N-Acetylhexosamine phosphate

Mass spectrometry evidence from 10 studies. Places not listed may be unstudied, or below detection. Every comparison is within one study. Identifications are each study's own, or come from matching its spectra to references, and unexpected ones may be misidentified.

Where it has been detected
- larva (Danio rerio): 1 study
- HK-2 cells (Homo sapiens): 1 study
- 786-O cells (Homo sapiens): 1 study
- 786-M1A cells (Homo sapiens): 1 study
- 786-M2A cells (Homo sapiens): 1 study
- HOG cells (Homo sapiens): 1 study
- neutrophils (Homo sapiens): 1 study
- left ventricle (Homo sapiens): 1 study
- lymphoblastoid cells (Homo sapiens): 1 study
- clear cell renal cell carcinoma (Homo sapiens): 1 study
- kidney (Homo sapiens): 1 study
- intestinal epithelial cells (Mus musculus): 1 study
- kidney epithelial cells (Mus musculus): 1 study
- heart (Mus musculus): 1 study
- kidney (Mus musculus): 1 study
- liver (Mus musculus): 1 study
- lung (Mus musculus): 1 study
- adult female worms (Schistosoma mansoni): 1 study

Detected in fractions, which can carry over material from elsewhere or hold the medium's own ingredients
- heart interstitial fluid, interstitial fluid (Mus musculus): 1 study
- kidney interstitial fluid, interstitial fluid (Mus musculus): 1 study
- liver interstitial fluid, interstitial fluid (Mus musculus): 1 study
- lung interstitial fluid, interstitial fluid (Mus musculus): 1 study

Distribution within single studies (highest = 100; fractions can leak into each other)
- Mus musculus: kidney 100, liver 48, lung 19, heart 16
- Mus musculus: kidney interstitial fluid interstitial fluid 100, liver interstitial fluid interstitial fluid 35, heart interstitial fluid interstitial fluid 18, lung interstitial fluid interstitial fluid 13

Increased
- human 786-M1A clear cell renal carcinoma metastatic cells cultured in Plasmax with 2.5% FBS vs human HK2 renal proximal tubule epithelial cells cultured in Plasmax with 2.5% FBS | 786-M1A ccRCC cells vs HK2 renal epithelial cells | 2× (n=12)
- human 786-M2A clear cell renal carcinoma metastatic cells cultured in Plasmax with 2.5% FBS vs human HK2 renal proximal tubule epithelial cells cultured in Plasmax with 2.5% FBS | 786-M2A ccRCC cells vs HK2 renal epithelial cells | 1.6× (n=12)
- human 786-O clear cell renal carcinoma cells cultured in Plasmax with 2.5% FBS vs human HK2 renal proximal tubule epithelial cells cultured in Plasmax with 2.5% FBS | 786-O ccRCC cells vs HK2 renal epithelial cells | 2.1× (n=12)
- human HOG oligodendroglioma cells expressing empty vector | BAY 2402234 vs DMSO, in empty-vector cells | 3.1× (n=8)
- human HOG oligodendroglioma cells expressing IDH1 R132H | BAY 2402234 vs DMSO, in IDH1 R132H cells | 4× (n=8)

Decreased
- intestinal epithelial cells from the proximal small intestine of adult Dars2 fl/fl mice | Dars2 knockout vs control, both Dars2 fl/fl mice given tamoxifen | 3.9× (n=8)

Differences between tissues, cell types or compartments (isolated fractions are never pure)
- Mus musculus | kidney vs heart | 3.5× higher (n=8)
- Mus musculus interstitial fluid | kidney vs heart interstitial fluid | 3.6× higher (n=8)
- Mus musculus | liver vs heart | 2.3× higher (n=8)